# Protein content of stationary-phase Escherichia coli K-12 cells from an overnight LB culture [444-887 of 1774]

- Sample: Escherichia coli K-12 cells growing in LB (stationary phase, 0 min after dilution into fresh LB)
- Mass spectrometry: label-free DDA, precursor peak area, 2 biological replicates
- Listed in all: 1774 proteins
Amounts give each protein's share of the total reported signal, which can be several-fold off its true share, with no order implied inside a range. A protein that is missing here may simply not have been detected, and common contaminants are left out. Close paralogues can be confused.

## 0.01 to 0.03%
Symbol	Name
ahr	Aldehyde reductase Ahr
amn	AMP nucleosidase
araF	L-arabinose-binding periplasmic protein
argG	Argininosuccinate synthase
argS	Arginine--tRNA ligase
aroB	3-dehydroquinate synthase
aroG	Phospho-2-dehydro-3-deoxyheptonate aldolase, Phe-sensitive
asnS	Asparagine--tRNA ligase
atpC	ATP synthase epsilon chain
atpF	ATP synthase subunit b
bamB	Outer membrane protein assembly factor BamB
bamD	Outer membrane protein assembly factor BamD
bepA	Beta-barrel assembly-enhancing protease
btuE	Thioredoxin/glutathione peroxidase BtuE
can	Carbonic anhydrase 2
cdd	Cytidine deaminase
cfa	Cyclopropane-fatty-acyl-phospholipid synthase
cheA	Chemotaxis protein CheA
chrR	Quinone reductase
clpA	ATP-dependent Clp protease ATP-binding subunit ClpA
clpP	ATP-dependent Clp protease proteolytic subunit
clpX	ATP-dependent Clp protease ATP-binding subunit ClpX
copA	Copper-exporting P-type ATPase
cpoB	Cell division coordinator CpoB
cspD	Cold shock-like protein CspD
cstA	Peptide transporter CstA
curA	NADPH-dependent curcumin reductase
cydB	Cytochrome bd-I ubiquinol oxidase subunit 2
cysI	Sulfite reductase [NADPH] hemoprotein beta-component
cysP	Thiosulfate-binding protein
cysQ	3'(2'),5'-bisphosphate nucleotidase CysQ
cysS	Cysteine--tRNA ligase
dacA	D-alanyl-D-alanine carboxypeptidase DacA
dacC	D-alanyl-D-alanine carboxypeptidase DacC
dadX	Alanine racemase, catabolic
darP	Dual-action ribosomal maturation protein DarP
dcp	Dipeptidyl carboxypeptidase
deoA	Thymidine phosphorylase
der	GTPase Der
dhaK	PEP-dependent dihydroxyacetone kinase, dihydroxyacetone-binding subunit DhaK
dld	Quinone-dependent D-lactate dehydrogenase
dmlA	D-malate dehydrogenase [decarboxylating]
dmsA	Dimethyl sulfoxide reductase DmsA
dolP	Outer membrane lipoprotein DolP
dppD	Dipeptide transport ATP-binding protein DppD
dppF	Dipeptide transport ATP-binding protein DppF
dsbA	Thiol:disulfide interchange protein DsbA
dsbC	Thiol:disulfide interchange protein DsbC
dsdA	D-serine dehydratase
eco	Ecotin
efp	Elongation factor P
elbB	Glyoxalase ElbB
engB	Probable GTP-binding protein EngB
erfK	Probable L,D-transpeptidase ErfK/SrfK
erpA	Iron-sulfur cluster insertion protein ErpA
fabF	3-oxoacyl-[acyl-carrier-protein] synthase 2
fabH	Beta-ketoacyl-[acyl-carrier-protein] synthase III
fadB	Fatty acid oxidation complex subunit alpha
fadL	Long-chain fatty acid transport protein
fbp	Fructose-1,6-bisphosphatase class 1
fdhE	Protein FdhE
fdx	2Fe-2S ferredoxin
fecA	Fe(3+) dicitrate transport protein FecA
ffh	Signal recognition particle protein
fhuA	Ferrichrome outer membrane transporter/phage receptor
frdC	Fumarate reductase subunit C
frdD	Fumarate reductase subunit D
ftnA	Bacterial non-heme ferritin
ftsN	Cell division protein FtsN
ftsX	Cell division protein FtsX
fur	Ferric uptake regulation protein
galF	UTP--glucose-1-phosphate uridylyltransferase
galK	Galactokinase
galM	Aldose 1-epimerase
gcvH	Glycine cleavage system H protein
ghrA	Glyoxylate/hydroxypyruvate reductase A
ghrB	Glyoxylate/hydroxypyruvate reductase B
glcG	Protein GlcG
glgA	Glycogen synthase
glk	Glucokinase
glmS	Glutamine--fructose-6-phosphate aminotransferase [isomerizing]
glmU	Bifunctional protein GlmU
glnB	Nitrogen regulatory protein P-II 1
glnS	Glutamine--tRNA ligase
gloA	Lactoylglutathione lyase
glpF	Glycerol uptake facilitator protein
glpX	Fructose-1,6-bisphosphatase 1 class 2
glsA1	Glutaminase 1
glyQ	Glycine--tRNA ligase alpha subunit
gmhA	Phosphoheptose isomerase
gpr	L-glyceraldehyde 3-phosphate reductase
grxD	Glutaredoxin 4
gshA	Glutamate--cysteine ligase
gshB	Glutathione synthetase
gstA	Glutathione S-transferase GstA
guaA	GMP synthase [glutamine-hydrolyzing]
guaC	GMP reductase
hemE	Uroporphyrinogen decarboxylase
hemX	Protein HemX
hemY	Protein HemY
hinT	Purine nucleoside phosphoramidase
hisG	ATP phosphoribosyltransferase
hisS	Histidine--tRNA ligase
hpt	Hypoxanthine phosphoribosyltransferase
hslO	33 kDa chaperonin
hslV	ATP-dependent protease subunit HslV
hyaB	Hydrogenase-1 large chain
hybC	Hydrogenase-2 large chain
hybO	Hydrogenase-2 small chain
iadA	Isoaspartyl dipeptidase
ilvN	Acetolactate synthase isozyme 1 small subunit
iscR	HTH-type transcriptional regulator IscR
ivy	Inhibitor of vertebrate lysozyme
lamB	Maltoporin
lepA	Elongation factor 4
lepB	Signal peptidase I
lhgD	L-2-hydroxyglutarate dehydrogenase
lipA	Lipoyl synthase
loiP	Metalloprotease LoiP
lolA	Outer-membrane lipoprotein carrier protein
lolB	Outer-membrane lipoprotein LolB
lpoB	Penicillin-binding protein activator LpoB
lptD	LPS-assembly protein LptD
lptE	LPS-assembly lipoprotein LptE
lsrF	3-hydroxy-5-phosphonooxypentane-2,4-dione thiolase
lysS	Lysine--tRNA ligase
maeA	NAD-dependent malic enzyme
manZ	PTS system mannose-specific EIID component
map	Methionine aminopeptidase
mdoG	Glucans biosynthesis protein G
mdtF	Multidrug resistance protein MdtF
metK	S-adenosylmethionine synthase
mfd	Transcription-repair-coupling factor
moeA	Molybdopterin molybdenumtransferase
mppA	Periplasmic murein peptide-binding protein MppA
mrp	Iron-sulfur cluster carrier protein
msrA	Peptide methionine sulfoxide reductase MsrA
mtlA	PTS system mannitol-specific EIICBA component
mtlD	Mannitol-1-phosphate 5-dehydrogenase
mtnN	5'-methylthioadenosine/S-adenosylhomocysteine nucleosidase
mukB	Chromosome partition protein MukB
murC	UDP-N-acetylmuramate--L-alanine ligase
murD	UDP-N-acetylmuramoylalanine--D-glutamate ligase
nagB	Glucosamine-6-phosphate deaminase
nfsB	Oxygen-insensitive NAD(P)H nitroreductase
nrdA	Ribonucleoside-diphosphate reductase 1 subunit alpha
nrdR	Transcriptional repressor NrdR
nrfA	Cytochrome c-552
nuoA	NADH-quinone oxidoreductase subunit A
nuoE	NADH-quinone oxidoreductase subunit E
nuoI	NADH-quinone oxidoreductase subunit I
obgE	GTPase ObgE/CgtA
oppD	Oligopeptide transport ATP-binding protein OppD
otsA	Trehalose-6-phosphate synthase
panB	3-methyl-2-oxobutanoate hydroxymethyltransferase
pdxB	Erythronate-4-phosphate dehydrogenase
pdxI	Pyridoxine 4-dehydrogenase
pheA	Bifunctional chorismate mutase/prephenate dehydratase
plsB	Glycerol-3-phosphate acyltransferase
pmbA	Metalloprotease PmbA
ppiA	Peptidyl-prolyl cis-trans isomerase A
ppnN	Pyrimidine/purine nucleotide 5'-monophosphate nucleosidase
preA	NAD-dependent dihydropyrimidine dehydrogenase subunit PreA
prfA	Peptide chain release factor RF1
prfC	Peptide chain release factor RF3
proA	Gamma-glutamyl phosphate reductase
proB	Glutamate 5-kinase
proQ	RNA chaperone ProQ
prpE	Propionate--CoA ligase
pspE	Thiosulfate sulfurtransferase PspE
pssA	CDP-diacylglycerol--serine O-phosphatidyltransferase PssA
pstS	Phosphate-binding protein PstS
pth	Peptidyl-tRNA hydrolase
ptsG	PTS system glucose-specific EIICB component
purB	Adenylosuccinate lyase
pyrB	Aspartate carbamoyltransferase catalytic subunit
pyrC	Dihydroorotase
pyrH	Uridylate kinase
pyrI	Aspartate carbamoyltransferase regulatory chain
rbfA	30S ribosome-binding factor
rcsB	Transcriptional regulatory protein RcsB
rfbA	Glucose-1-phosphate thymidylyltransferase 1
rfbB	dTDP-glucose 4,6-dehydratase 1
rhlB	ATP-dependent RNA helicase RhlB
ribC	Riboflavin synthase
ribD	Riboflavin biosynthesis protein RibD
ribE	6,7-dimethyl-8-ribityllumazine synthase
rlpA	Endolytic peptidoglycan transglycosylase RlpA
rluC	Ribosomal large subunit pseudouridine synthase C
rnr	Ribonuclease R
rob	Right origin-binding protein
rseB	Sigma-E factor regulatory protein RseB
sbmC	DNA gyrase inhibitor
sdaA	L-serine dehydratase 1
secB	Protein-export protein SecB
secD	Protein translocase subunit SecD
seqA	Negative modulator of initiation of replication
speA	Biosynthetic arginine decarboxylase
srmB	ATP-dependent RNA helicase SrmB
ssb	Single-stranded DNA-binding protein
sspA	Stringent starvation protein A
suhB	Nus factor SuhB
tas	Protein tas
tatA	Sec-independent protein translocase protein TatA
tdcF	Putative reactive intermediate deaminase TdcF
tehB	Tellurite methyltransferase
tldD	Metalloprotease TldD
topA	DNA topoisomerase 1
treC	Trehalose-6-phosphate hydrolase
trg	Methyl-accepting chemotaxis protein III
trpC	Tryptophan biosynthesis protein TrpCF
trpE	Anthranilate synthase component 1
trpGD	Bifunctional protein TrpGD
trxB	Thioredoxin reductase
ttdA	L(+)-tartrate dehydratase subunit alpha
tyrS	Tyrosine--tRNA ligase
ucpA	Oxidoreductase UcpA
usg	USG-1 protein
ushA	Protein UshA
uvrA	UvrABC system protein A
uxaC	Uronate isomerase
wzzB	Chain length determinant protein
xthA	Exodeoxyribonuclease III
xylF	D-xylose-binding periplasmic protein
ybaA	Uncharacterized protein YbaA
ybeD	UPF0250 protein YbeD
ybhB	UPF0098 protein YbhB
ybhG	UPF0194 membrane protein YbhG
ybiB	Uncharacterized protein YbiB
yccU	Uncharacterized protein YccU
yceD	Large ribosomal RNA subunit accumulation protein YceD
ycfP	UPF0227 protein YcfP
ycgM	Oxaloacetate tautomerase YcgM
yciI	Protein YciI
yciN	Protein YciN
yciO	Uncharacterized protein YciO
ydbK	Probable pyruvate-flavodoxin oxidoreductase
ydcF	Protein YdcF
ydeN	Uncharacterized sulfatase YdeN
ydfZ	Putative selenoprotein YdfZ
ydjA	Putative NAD(P)H nitroreductase YdjA
yeaY	Uncharacterized lipoprotein YeaY
yebV	Uncharacterized protein YebV
yedD	Uncharacterized lipoprotein YedD
yeeN	Probable transcriptional regulatory protein YeeN
yehZ	Glycine betaine-binding protein YehZ
yeiP	Elongation factor P-like protein
yfbU	UPF0304 protein YfbU
yfcZ	UPF0381 protein YfcZ
yfiF	Uncharacterized tRNA/rRNA methyltransferase YfiF
yggE	Uncharacterized protein YggE
ygiM	Uncharacterized protein YgiM
ygiN	Probable quinol monooxygenase YgiN
yhbS	Uncharacterized N-acetyltransferase YhbS
yhgF	Protein YhgF
yhiI	Uncharacterized protein YhiI
yhjG	AsmA family protein YhjG
yiaF	Uncharacterized protein YiaF
yibN	Uncharacterized protein YibN
yicC	Endoribonuclease YicC
yidC	Membrane protein insertase YidC
yihI	Der GTPase-activating protein YihI
yiiM	Protein YiiM
yjdN	Protein YjdN
yjeI	Uncharacterized protein YjeI
yjgR	Uncharacterized protein YjgR
ykgE	Uncharacterized protein YkgE
yncE	Uncharacterized protein YncE
ynfD	Uncharacterized protein YnfD
yniA	Probable ketoamine kinase YniA
yodD	Uncharacterized protein YodD
yqjG	Glutathionyl-hydroquinone reductase YqjG
yrdA	Protein YrdA
zapG	Z-ring associated protein G
zipA	Cell division protein ZipA

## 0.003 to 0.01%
Gene name	Description
acrB	Multidrug efflux pump subunit AcrB
aidB	Putative acyl-CoA dehydrogenase AidB
aroK	Shikimate kinase 1
artP	Arginine transport ATP-binding protein ArtP
asnB	Asparagine synthetase B [glutamine-hydrolyzing]
astD	N-succinylglutamate 5-semialdehyde dehydrogenase
atpH	ATP synthase subunit delta
bglA	6-phospho-beta-glucosidase BglA
bglX	Periplasmic beta-glucosidase
bolA	DNA-binding transcriptional regulator BolA
carA	Carbamoyl phosphate synthase small chain
chaB	Putative cation transport regulator ChaB
cheW	Chemotaxis protein CheW
cra	Catabolite repressor/activator
cysB	HTH-type transcriptional regulator CysB
cysE	Serine acetyltransferase
dcd	dCTP deaminase
dcyD	D-cysteine desulfhydrase
ddlA	D-alanine--D-alanine ligase A
dnaN	Beta sliding clamp
dsrB	Protein DsrB
dut	Deoxyuridine 5'-triphosphate nucleotidohydrolase
dxs	1-deoxy-D-xylulose-5-phosphate synthase
entB	Enterobactin synthase component B
fadA	3-ketoacyl-CoA thiolase FadA
fadD	Long-chain-fatty-acid--CoA ligase
fdoH	Formate dehydrogenase-O iron-sulfur subunit
flgH	Flagellar L-ring protein
fmt	Methionyl-tRNA formyltransferase
folE	GTP cyclohydrolase 1
ftsY	Signal recognition particle receptor FtsY
fucO	Lactaldehyde reductase
galE	UDP-glucose 4-epimerase
garL	5-keto-4-deoxy-D-glucarate aldolase
gatB	PTS system galactitol-specific EIIB component
gatD	Galactitol 1-phosphate 5-dehydrogenase
gdhA	NADP-specific glutamate dehydrogenase
glf	UDP-galactopyranose mutase
glgC	Glucose-1-phosphate adenylyltransferase
glpC	Anaerobic glycerol-3-phosphate dehydrogenase subunit C
gor	Glutathione reductase
gph	Phosphoglycolate phosphatase
gpsA	Glycerol-3-phosphate dehydrogenase [NAD(P)+]
gpt	Xanthine-guanine phosphoribosyltransferase
gstB	Glutathione S-transferase GstB
gudD	Glucarate dehydratase
hemC	Porphobilinogen deaminase
hflX	GTPase HflX
hisC	Histidinol-phosphate aminotransferase
hmp	Flavohemoprotein
hscA	Chaperone protein HscA
hsdM	Type I restriction enzyme EcoKI methylase subunit
hsdR	Type I restriction enzyme EcoKI endonuclease subunit
htpX	Protease HtpX
hybA	Hydrogenase-2 operon protein HybA
infA	Translation initiation factor IF-1
kdgK	2-dehydro-3-deoxygluconokinase
kdgR	HTH-type transcriptional regulator KdgR
ldhA	D-lactate dehydrogenase
lexA	LexA repressor
lipB	Octanoyltransferase
lptB	Lipopolysaccharide export system ATP-binding protein LptB
lpxA	Acyl-[acyl-carrier-protein]--UDP-N-acetylglucosamine O-acyltransferase
lpxD	UDP-3-O-(3-hydroxymyristoyl)glucosamine N-acyltransferase
ltaE	Low specificity L-threonine aldolase
mdaB	NADPH:quinone oxidoreductase MdaB
mdoH	Glucans biosynthesis glucosyltransferase H
mglA	Galactose/methyl galactoside import ATP-binding protein MglA
mgsA	Methylglyoxal synthase
mgtA	Magnesium-transporting ATPase, P-type 1
miaB	tRNA-2-methylthio-N(6)-dimethylallyladenosine synthase
mlaD	Intermembrane phospholipid transport system binding protein MlaD
moaE	Molybdopterin synthase catalytic subunit
mog	Molybdopterin adenylyltransferase
mrr	Type IV methyl-directed restriction enzyme EcoKMrr
mug	G/U mismatch-specific DNA glycosylase
nagA	N-acetylglucosamine-6-phosphate deacetylase
nagC	DNA-binding transcriptional dual regulator NagC
nagE	PTS system N-acetylglucosamine-specific EIICBA component
nanA	N-acetylneuraminate lyase
narL	Nitrate/nitrite response regulator protein NarL
nikA	Nickel-binding periplasmic protein
nlpE	Lipoprotein NlpE
nnr	Bifunctional NAD(P)H-hydrate repair enzyme Nnr
oppF	Oligopeptide transport ATP-binding protein OppF
otsB	Trehalose-6-phosphate phosphatase
oxyR	DNA-binding transcriptional dual regulator OxyR
parC	DNA topoisomerase 4 subunit A
patZ	Peptidyl-lysine N-acetyltransferase PatZ
pepA	Cytosol aminopeptidase
pepE	Peptidase E
phoP	Transcriptional regulatory protein PhoP
pliG	Inhibitor of g-type lysozyme
pntA	NAD(P) transhydrogenase subunit alpha
ppiC	Peptidyl-prolyl cis-trans isomerase C
ppk	Polyphosphate kinase
preT	NAD-dependent dihydropyrimidine dehydrogenase subunit PreT
prkB	Probable phosphoribulokinase
psiF	Phosphate starvation-inducible protein PsiF
purC	Phosphoribosylaminoimidazole-succinocarboxamide synthase
pxpC	5-oxoprolinase subunit C
queE	7-carboxy-7-deazaguanine synthase
queF	NADPH-dependent 7-cyano-7-deazaguanine reductase
rapA	RNA polymerase-associated protein RapA
rcsF	Outer membrane lipoprotein RcsF
rdgB	dITP/XTP pyrophosphatase
rdgC	Recombination-associated protein RdgC
rfbD	dTDP-4-dehydrorhamnose reductase
ribA	GTP cyclohydrolase-2
ribB	3,4-dihydroxy-2-butanone 4-phosphate synthase
rlmJ	Ribosomal RNA large subunit methyltransferase J
rluB	Ribosomal large subunit pseudouridine synthase B
rna	Ribonuclease I
rnb	Exoribonuclease 2
rnc	Ribonuclease 3
rnk	Regulator of nucleoside diphosphate kinase
rpmJ	Large ribosomal subunit protein bL36A
rsgA	Small ribosomal subunit biogenesis GTPase RsgA
rsmC	Ribosomal RNA small subunit methyltransferase C
rsmH	Ribosomal RNA small subunit methyltransferase H
rsuA	Ribosomal small subunit pseudouridine synthase A
sdaC	Serine transporter SdaC
serA	D-3-phosphoglycerate dehydrogenase
serC	Phosphoserine aminotransferase
slt	Soluble lytic murein transglycosylase
slyA	Transcriptional regulator SlyA
speB	Agmatinase
stpA	DNA-binding protein StpA
tam	Trans-aconitate 2-methyltransferase
trmB	tRNA (guanine-N(7)-)-methyltransferase
trmD	tRNA (guanine-N(1)-)-methyltransferase
trmJ	tRNA (cytidine/uridine-2'-O-)-methyltransferase TrmJ
trxC	Thioredoxin 2
ttdB	L(+)-tartrate dehydratase subunit beta
uspD	Universal stress protein D
uvrB	UvrABC system protein B
yaiA	Uncharacterized protein YaiA
yajG	Uncharacterized lipoprotein YajG
ybgI	GTP cyclohydrolase 1 type 2 homolog
ybhC	Putative acyl-CoA thioester hydrolase YbhC
ybjQ	UPF0145 protein YbjQ
ycdY	Chaperone protein YcdY
yceH	UPF0502 protein YceH
yceI	Protein YceI
yciK	Uncharacterized oxidoreductase YciK
ydhF	Oxidoreductase YdhF
ydhR	Putative monooxygenase YdhR
yeaD	Putative glucose-6-phosphate 1-epimerase
yecD	Isochorismatase family protein YecD
yedP	Mannosyl-3-phosphoglycerate phosphatase
yfcE	Phosphodiesterase YfcE
yfeY	Uncharacterized protein YfeY
yffB	Protein YffB
yffS	Uncharacterized protein YffS
yfgD	Uncharacterized protein YfgD
yfhM	Alpha-2-macroglobulin
yggN	Uncharacterized protein YggN
yggS	Pyridoxal phosphate homeostasis protein
yggX	Probable Fe(2+)-trafficking protein
ygiB	UPF0441 protein YgiB
yhhW	Quercetin 2,3-dioxygenase
yhjJ	Protein YhjJ
yiaD	Probable lipoprotein YiaD
yibL	Uncharacterized protein YibL
yiiS	UPF0381 protein YiiS
ynjE	Thiosulfate sulfurtransferase YnjE
yobA	Protein YobA
yqfB	N(4)-acetylcytidine amidohydrolase
zntA	Zinc/cadmium/lead-transporting P-type ATPase